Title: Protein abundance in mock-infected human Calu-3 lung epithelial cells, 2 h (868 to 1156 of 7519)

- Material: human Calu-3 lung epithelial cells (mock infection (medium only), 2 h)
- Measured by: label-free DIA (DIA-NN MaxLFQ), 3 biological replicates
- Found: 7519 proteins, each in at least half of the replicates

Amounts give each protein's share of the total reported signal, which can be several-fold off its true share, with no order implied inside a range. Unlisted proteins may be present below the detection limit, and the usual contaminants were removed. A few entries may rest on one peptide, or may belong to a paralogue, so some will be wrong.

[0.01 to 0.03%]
Gene	Accession	Protein name
ABCF1	Q8NE71	ATP-binding cassette sub-family F member 1
ACAD9	Q9H845	Complex I assembly factor ACAD9, mitochondrial
ACSL3	O95573	Fatty acid CoA ligase Acsl3
ACTL6A	O96019	Actin-like protein 6A
ADAM10	O14672	Disintegrin and metalloproteinase domain-containing protein 10
ADH7	P40394	All-trans-retinol dehydrogenase [NAD(+)] ADH7
AIMP2	Q13155	Aminoacyl tRNA synthase complex-interacting multifunctional protein 2
AIP	O00170	AH receptor-interacting protein
AKR1A1	P14550	Aldo-keto reductase family 1 member A1
AKR1C3	P42330	Aldo-keto reductase family 1 member C3
ALCAM	Q13740	CD166 antigen
ALDH18A1	P54886	Delta-1-pyrroline-5-carboxylate synthase
ANKS1B	Q7Z6G8	Ankyrin repeat and sterile alpha motif domain-containing protein 1B
AP1B1	Q10567	AP-1 complex subunit beta-1
AP1G1	O43747	AP-1 complex subunit gamma-1
AP2S1	P53680	AP-2 complex subunit sigma
APMAP	Q9HDC9	Adipocyte plasma membrane-associated protein
ARF6	P62330	ADP-ribosylation factor 6
ARID1A	O14497	AT-rich interactive domain-containing protein 1A
ARL1	P40616	ADP-ribosylation factor-like protein 1
ARPC1A	Q92747	Actin-related protein 2/3 complex subunit 1A
ARSJ	Q5FYB0	Arylsulfatase J
ASNS	P08243	Asparagine synthetase [glutamine-hydrolyzing]
ATAD3A	Q9NVI7	ATPase family AAA domain-containing protein 3A
ATP5MJ	P56378	ATP synthase F(0) complex subunit j, mitochondrial
ATP6V0D1	P61421	V-type proton ATPase subunit d 1
BAG2	O95816	BAG family molecular chaperone regulator 2
BID	P55957	BH3-interacting domain death agonist
BOLA2	Q9H3K6	BolA-like protein 2
BRI3BP	Q8WY22	BRI3-binding protein
BRPF1	P55201	Peregrin
BTF3L4	Q96K17	Transcription factor BTF3 homolog 4
CAD	P27708	Multifunctional protein CAD
CARS1	P49589	Cysteine--tRNA ligase, cytoplasmic
CAT	P04040	Catalase
CBX3	Q13185	Chromobox protein homolog 3
CCAR2	Q8N163	Cell cycle and apoptosis regulator protein 2
CCDC154	A6NI56	Coiled-coil domain-containing protein 154
CCN1	O00622	CCN family member 1
CD151	P48509	CD151 antigen
CDK1	P06493	Cyclin-dependent kinase 1
CGN	Q9P2M7	Cingulin
CHLSN	Q9BRJ6	Protein cholesin
CHMP1A	Q9HD42	Charged multivesicular body protein 1a
CHMP1B	Q7LBR1	Charged multivesicular body protein 1b
CHMP2A	O43633	Charged multivesicular body protein 2a
CHMP4A	Q9BY43	Charged multivesicular body protein 4a
CKAP5	Q14008	Cytoskeleton-associated protein 5
CNN3	Q15417	Calponin-3
CNP	P09543	2',3'-cyclic-nucleotide 3'-phosphodiesterase
COPE	O14579	Coatomer subunit epsilon
COPG1	Q9Y678	Coatomer subunit gamma-1
COPZ1	P61923	Coatomer subunit zeta-1
CPSF6	Q16630	Cleavage and polyadenylation specificity factor subunit 6
CTPS1	P17812	CTP synthase 1
CTSH	P09668	Pro-cathepsin H
CTSS	P25774	Cathepsin S
CUTA	O60888	Protein CutA
CYB5B	O43169	Cytochrome b5 type B
CYB5R1	Q9UHQ9	NADH-cytochrome b5 reductase 1
DBNL	Q9UJU6	Drebrin-like protein
DDAH1	O94760	N(G),N(G)-dimethylarginine dimethylaminohydrolase 1
DDAH2	O95865	Putative hydrolase DDAH2
DDX1	Q92499	ATP-dependent RNA helicase DDX1
DEK	P35659	Protein DEK
DENR	O43583	Density-regulated protein
DIAPH1	O60610	Protein diaphanous homolog 1
DKC1	O60832	H/ACA ribonucleoprotein complex subunit DKC1
DNAJA1	P31689	DnaJ homolog subfamily A member 1
DNAJA3	Q96EY1	DnaJ homolog subfamily A member 3, mitochondrial
DNAJB1	P25685	DnaJ homolog subfamily B member 1
DNAJC10	Q8IXB1	DnaJ homolog subfamily C member 10
DRG1	Q9Y295	Developmentally-regulated GTP-binding protein 1
DSP	P15924	Desmoplakin
DSTN	P60981	Destrin
DTYMK	P23919	Thymidylate kinase
DYNLRB1	Q9NP97	Dynein light chain roadblock-type 1
EIF3D	O15371	Eukaryotic translation initiation factor 3 subunit D
EIF3H	O15372	Eukaryotic translation initiation factor 3 subunit H
EIF3I	Q13347	Eukaryotic translation initiation factor 3 subunit I
EIF3K	Q9UBQ5	Eukaryotic translation initiation factor 3 subunit K
EIF3L	Q9Y262	Eukaryotic translation initiation factor 3 subunit L
EIF4G2	P78344	Eukaryotic translation initiation factor 4 gamma 2
EIF5B	O60841	Eukaryotic translation initiation factor 5B
EMC1	Q8N766	ER membrane protein complex subunit 1
EML2	O95834	Echinoderm microtubule-associated protein-like 2
EML4	Q9HC35	Echinoderm microtubule-associated protein-like 4
ERGIC1	Q969X5	Endoplasmic reticulum-Golgi intermediate compartment protein 1
ERLIN2	O94905	Erlin-2
ESD	P10768	S-formylglutathione hydrolase
F11R	Q9Y624	Junctional adhesion molecule A
FAF2	Q96CS3	FAS-associated factor 2
FARSA	Q9Y285	Phenylalanine--tRNA ligase alpha subunit
FLOT2	Q14254	Flotillin-2
FXR1	P51114	RNA-binding protein FXR1
GAA	P10253	Lysosomal alpha-glucosidase
GALE	Q14376	UDP-glucose 4-epimerase
GART	P22102	Trifunctional purine biosynthetic protein adenosine-3
GCN1	Q92616	Stalled ribosome sensor GCN1
GLOD4	I3NI27	Glyoxalase domain-containing protein 4
GNPDA1	P46926	Glucosamine-6-phosphate deaminase 1
GORASP2	Q9H8Y8	Golgi reassembly-stacking protein 2
GOT1	P17174	Aspartate aminotransferase, cytoplasmic
GRPEL1	Q9HAV7	GrpE protein homolog 1, mitochondrial
GSTM3	P21266	Glutathione S-transferase Mu 3
GYG1	P46976	Glycogenin-1
H1-10	Q92522	Histone H1.10
HADH	Q16836	Hydroxyacyl-coenzyme A dehydrogenase, mitochondrial
HARS1	P12081	Histidine--tRNA ligase, cytoplasmic
HIBCH	Q6NVY1	3-hydroxyisobutyryl-CoA hydrolase, mitochondrial
HMCN1	Q96RW7	Hemicentin-1
HMOX2	P30519	Heme oxygenase 2
HNRNPH2	P55795	Heterogeneous nuclear ribonucleoprotein H2
HTATIP2	Q9BUP3	Protein HTATIP2
IGF2BP2	Q9Y6M1	Insulin-like growth factor 2 mRNA-binding protein 2
INF2	Q27J81	Inverted formin-2
ISG15	P05161	Ubiquitin-like protein ISG15
ISYNA1	Q9NPH2	Inositol-3-phosphate synthase 1
KIF16B	Q96L93	Kinesin-like protein KIF16B
KIF1A	Q12756	Kinesin-like protein KIF1A
LAMC2	Q13753	Laminin subunit gamma-2
LAMP1	P11279	Lysosome-associated membrane glycoprotein 1
LAP3	P28838	Cytosol aminopeptidase
LARP1	Q6PKG0	La-related protein 1
LETM1	O95202	Mitochondrial proton/calcium exchanger protein
LGMN	Q99538	Legumain
LIN7C	Q9NUP9	Protein lin-7 homolog C
LONP1	P36776	Lon protease homolog, mitochondrial
LRRFIP1	Q32MZ4	Leucine-rich repeat flightless-interacting protein 1
LSM2	Q9Y333	U6 snRNA-associated Sm-like protein LSm2
LSR	Q86X29	Lipolysis-stimulated lipoprotein receptor
MAGT1	Q9H0U3	Dolichyl-diphosphooligosaccharide--protein glycosyltransferase subunit MAGT1
MAOB	P27338	Amine oxidase [flavin-containing] B
MAPK1	P28482	Mitogen-activated protein kinase 1
MCCC2	D6RD67	Methylcrotonoyl-CoA carboxylase beta chain, mitochondrial
MCM2	P49736	DNA replication licensing factor MCM2
MCM3	P25205	DNA replication licensing factor MCM3
MCM7	P33993	DNA replication licensing factor MCM7
MCU	Q8NE86	Calcium uniporter protein, mitochondrial
ME2	P23368	NAD-dependent malic enzyme, mitochondrial
MGST2	Q99735	Microsomal glutathione S-transferase 2
MISP	Q8IVT2	Mitotic interactor and substrate of PLK1
MOGS	Q13724	Mannosyl-oligosaccharide glucosidase
MRPL37	Q9BZE1	Large ribosomal subunit protein mL37
MRPL45	Q9BRJ2	Large ribosomal subunit protein mL45
MTCH1	Q9NZJ7	Mitochondrial carrier homolog 1
MTCH2	Q9Y6C9	Mitochondrial carrier homolog 2
MTDH	Q86UE4	Protein LYRIC
MTPN	P58546	Myotrophin
MVD	P53602	Diphosphomevalonate decarboxylase
MX1	P20591	Interferon-induced GTP-binding protein Mx1
MYDGF	Q969H8	Myeloid-derived growth factor
MYO1C	O00159	Unconventional myosin-Ic
MYO1E	Q12965	Unconventional myosin-Ie
NAT10	Q9H0A0	RNA cytidine acetyltransferase
NCSTN	Q92542	Nicastrin
NDRG1	Q92597	Protein NDRG1
NDUFA13	Q9P0J0	NADH dehydrogenase [ubiquinone] 1 alpha subcomplex subunit 13
NDUFA4	O00483	Cytochrome c oxidase subunit NDUFA4
NDUFA9	Q16795	NADH dehydrogenase [ubiquinone] 1 alpha subcomplex subunit 9, mitochondrial
NDUFAF2	Q8N183	NADH dehydrogenase [ubiquinone] 1 alpha subcomplex assembly factor 2
NDUFB11	Q9NX14	NADH dehydrogenase [ubiquinone] 1 beta subcomplex subunit 11, mitochondrial
NIBAN2	Q96TA1	Protein Niban 2
NIT2	Q9NQR4	Omega-amidase NIT2
NNMT	P40261	Nicotinamide N-methyltransferase
NSDHL	Q15738	Sterol-4-alpha-carboxylate 3-dehydrogenase, decarboxylating
NSFL1C	Q9UNZ2	NSFL1 cofactor p47
NSUN2	Q08J23	RNA cytosine C(5)-methyltransferase NSUN2
NUCB2	P80303	Nucleobindin-2
NUDT5	Q9UKK9	ADP-sugar pyrophosphatase
OCLN	Q16625	Occludin
OXSR1	O95747	Serine/threonine-protein kinase OSR1
PABPC1	P11940	Polyadenylate-binding protein 1
PACS1	Q6VY07	Phosphofurin acidic cluster sorting protein 1
PAFAH1B1	P43034	Platelet-activating factor acetylhydrolase IB subunit beta
PAK2	Q13177	Serine/threonine-protein kinase PAK 2
PAWR	Q96IZ0	PRKC apoptosis WT1 regulator protein
PDAP1	Q13442	28 kDa heat- and acid-stable phosphoprotein
PDCD6	O75340	Programmed cell death protein 6
PDCD6IP	Q8WUM4	Programmed cell death 6-interacting protein
PDHB	P11177	Pyruvate dehydrogenase E1 component subunit beta, mitochondrial
PDXDC1	Q6P996	Pyridoxal-dependent decarboxylase domain-containing protein 1
PEA15	Q15121	Astrocytic phosphoprotein PEA-15
PFDN6	O15212	Prefoldin subunit 6
PGAM5	Q96HS1	Serine/threonine-protein phosphatase PGAM5, mitochondrial
PGP	A6NDG6	Glycerol-3-phosphate phosphatase
PITPNB	P48739	Phosphatidylinositol transfer protein beta isoform
PKP3	Q9Y446	Plakophilin-3
PLIN3	O60664	Perilipin-3
PLSCR1	O15162	Phospholipid scramblase 1
PMM2	O15305	Phosphomannomutase 2
PNPO	Q9NVS9	Pyridoxine-5'-phosphate oxidase
PNPT1	Q8TCS8	Polyribonucleotide nucleotidyltransferase 1, mitochondrial
POLR2H	P52434	DNA-directed RNA polymerases I, II, and III subunit RPABC3
POR	P16435	NADPH--cytochrome P450 reductase
PPIF	P30405	Peptidyl-prolyl cis-trans isomerase F, mitochondrial
PPIL1	Q9Y3C6	Peptidyl-prolyl cis-trans isomerase-like 1
PPM1G	O15355	Protein phosphatase 1G
PPP1R7	Q15435	Protein phosphatase 1 regulatory subunit 7
PREP	P48147	Prolyl endopeptidase
PRKAR2A	P13861	cAMP-dependent protein kinase type II-alpha regulatory subunit
PRMT5	O14744	Protein arginine N-methyltransferase 5
PRPF8	Q6P2Q9	Pre-mRNA-processing-splicing factor 8
PRRC1	Q96M27	Protein PRRC1
PSMB10	P40306	Proteasome subunit beta type-10
PSMB5	P28074	Proteasome subunit beta type-5
PSMB7	Q99436	Proteasome subunit beta type-7
PSMB8	P28062	Proteasome subunit beta type-8
PSMB9	P28065	Proteasome subunit beta type-9
PSMD4	Q5VWC4	26S proteasome non-ATPase regulatory subunit 4
PSMD6	Q15008	26S proteasome non-ATPase regulatory subunit 6
QARS1	P47897	Glutamine--tRNA ligase
RAB14	P61106	Ras-related protein Rab-14
RAB21	Q9UL25	Ras-related protein Rab-21
RAB2A	P61019	Ras-related protein Rab-2A
RAB5A	P20339	Ras-related protein Rab-5A
RANGAP1	P46060	Ran GTPase-activating protein 1
RASA1	P20936	Ras GTPase-activating protein 1
RBM25	P49756	RNA-binding protein 25
RCC2	Q9P258	Protein RCC2
RDX	P35241	Radixin
REEP5	Q00765	Receptor expression-enhancing protein 5
RPL38	P63173	Large ribosomal subunit protein eL38
SAMM50	Q9Y512	Sorting and assembly machinery component 50 homolog
SAP18	O00422	Histone deacetylase complex subunit SAP18
SAR1B	Q9Y6B6	Small COPII coat GTPase SAR1B
SCRN1	Q12765	Secernin-1
SDC4	P31431	Syndecan-4
SDHA	P31040	Succinate dehydrogenase [ubiquinone] flavoprotein subunit, mitochondrial
SEC24C	A0A0U1RR49	Protein transport protein Sec24C
SH3BGRL	O75368	Adapter SH3BGRL
SLC25A1	P53007	Tricarboxylate transport protein, mitochondrial
SLC35B2	Q8TB61	Adenosine 3'-phospho 5'-phosphosulfate transporter 1
SLIRP	Q9GZT3	SRA stem-loop-interacting RNA-binding protein, mitochondrial
SMARCE1	Q969G3	SWI/SNF-related matrix-associated actin-dependent regulator of chromatin subfamily E member 1
SNRPF	P62306	Small nuclear ribonucleoprotein F
SNTB1	Q13884	Beta-1-syntrophin
SNU13	P55769	NHP2-like protein 1
SPATS2L	Q9NUQ6	SPATS2-like protein
SPP1	P10451	Osteopontin
SSR3	Q9UNL2	Translocon-associated protein subunit gamma
SSRP1	Q08945	FACT complex subunit SSRP1
STAT3	P40763	Signal transducer and activator of transcription 3
STIM1	Q13586	Stromal interaction molecule 1
STOML2	Q9UJZ1	Stomatin-like protein 2, mitochondrial
STT3A	P46977	Dolichyl-diphosphooligosaccharide--protein glycosyltransferase subunit STT3A
SUCLG1	P53597	Succinate--CoA ligase [ADP/GDP-forming] subunit alpha, mitochondrial
SUCLG2	Q96I99	Succinate--CoA ligase [GDP-forming] subunit beta, mitochondrial
SUPT16H	Q9Y5B9	FACT complex subunit SPT16
SYAP1	Q96A49	Synapse-associated protein 1
SYNGR2	O43760	Synaptogyrin-2
TARDBP	Q13148	TAR DNA-binding protein 43
TCOF1	Q13428	Treacle protein
TESC	Q96BS2	Calcineurin B homologous protein 3
THRAP3	Q9Y2W1	Thyroid hormone receptor-associated protein 3
TLN1	Q9Y490	Talin-1
TMCO1	Q9UM00	Calcium load-activated calcium channel
TMED4	Q7Z7H5	Transmembrane emp24 domain-containing protein 4
TMEM165	Q9HC07	Putative divalent cation/proton antiporter TMEM165
TMEM167A	Q8TBQ9	Protein kish-A
TMEM205	Q6UW68	Transmembrane protein 205
TMEM263	Q8WUH6	Transmembrane protein 263
TMEM33	P57088	Transmembrane protein 33
TMEM43	Q9BTV4	Transmembrane protein 43
TMOD3	Q9NYL9	Tropomodulin-3
TNKS1BP1	Q9C0C2	182 kDa tankyrase-1-binding protein
TNPO1	Q92973	Transportin-1
TOMM20	Q15388	Mitochondrial import receptor subunit TOM20 homolog
TOMM34	Q15785	Mitochondrial import receptor subunit TOM34
TPM4	P67936	Tropomyosin alpha-4 chain
TRAM1	Q15629	Translocating chain-associated membrane protein 1
TSFM	P43897	Elongation factor Ts, mitochondrial
TSPO	P30536	Translocator protein
TST	Q16762	Thiosulfate sulfurtransferase
TTLL12	Q14166	Tubulin--tyrosine ligase-like protein 12
TUBB3	Q13509	Tubulin beta-3 chain
TUBB6	Q9BUF5	Tubulin beta-6 chain
UBE2K	P61086	Ubiquitin-conjugating enzyme E2 K
UBE2M	P61081	NEDD8-conjugating enzyme Ubc12
UBE2V2	Q15819	Ubiquitin-conjugating enzyme E2 variant 2
UBFD1	O14562	Ubiquitin domain-containing protein UBFD1
UBXN4	Q92575	UBX domain-containing protein 4
USO1	O60763	General vesicular transport factor p115
VMA21	Q3ZAQ7	Vacuolar ATPase assembly integral membrane protein VMA21
VPS4B	O75351	Vacuolar protein sorting-associated protein 4B
WDR43	Q15061	WD repeat-containing protein 43
XPO1	O14980	Exportin-1
YBX3	P16989	Y-box-binding protein 3
ZMPSTE24	O75844	CAAX prenyl protease 1 homolog